**Triiodothyronine**

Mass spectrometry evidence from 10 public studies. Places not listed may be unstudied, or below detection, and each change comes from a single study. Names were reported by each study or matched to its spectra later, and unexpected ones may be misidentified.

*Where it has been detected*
blood plasma (Homo sapiens) | 2 studies
left ventricle (Homo sapiens) | 2 studies
thyroid (Homo sapiens) | 1 study
right atrium (Homo sapiens) | 1 study
right ventricle (Homo sapiens) | 1 study
liver (Macaca fascicularis) | 1 study
hepatic portal vein serum (Macaca fascicularis) | 1 study
hypothalamus (Mus musculus) | 1 study
nucleus accumbens (Mus musculus) | 1 study
blood plasma (Mus musculus) | 1 study
blood serum (Mus musculus) | 1 study
heart (Mus musculus) | 1 study
liver (Mus musculus) | 1 study

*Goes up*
ischaemic cardiomyopathy with diabetes vs healthy donors — left ventricular myocardium of adult humans — 1.5-fold (n=14)
ischaemic cardiomyopathy without diabetes vs healthy donors — left ventricular myocardium of adult humans — 1.7-fold (n=16)
non-ischaemic cardiomyopathy without diabetes vs healthy donors — left ventricular myocardium of adult humans — 1.5-fold (n=18)